# tram-1, Translocating chain-associated membrane protein in Caenorhabditis elegans

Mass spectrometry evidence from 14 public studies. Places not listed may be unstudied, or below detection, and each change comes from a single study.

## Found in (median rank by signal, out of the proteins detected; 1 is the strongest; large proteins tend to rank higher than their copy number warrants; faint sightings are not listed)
* adult worm — #230 of 2100 (1 study)
* young adult — #860 of 5200 (2 studies, 660 to 1100)
* whole body — #1500 of 5100 (4 studies, 880 to 1600)
* larva — #1700 of 3300 (1 study)
* whole organism — #2300 of 4500 (3 studies, 900 to 2400)
* dauer larva — #1900 of 3100 (1 study)

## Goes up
* adult day 10 vs adult day 5 — single whole adult Caenorhabditis elegans worms — 3.4x (n=10)

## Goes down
* adult day 5 vs adult day 1 — single whole adult Caenorhabditis elegans worms — 3.1x (n=11)
* added Sip1 vs no added chaperone — insoluble fraction of lysate from non-synchronized hsp-17 deletion Caenorhabditis elegans heated at 37 °C — 2.7x (n=4)
* adult day 12 vs adult day 2, both control RNAi — whole adult Caenorhabditis elegans worms fed E. coli HT115 — 1.6x (n=5)

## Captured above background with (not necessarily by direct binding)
* SUTU-7::TurboID pull-down in maco-1 mutant vs SEC-61.B TurboID control — streptavidin pull-downs of biotinylated proteins from whole L4/young adult Caenorhabditis elegans MP3 strain — 2.5x (n=3)

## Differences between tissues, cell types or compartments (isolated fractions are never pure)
* gonad vs intestine, tissue pooled from five worms — Caenorhabditis elegans — 3.8x lower (n=4)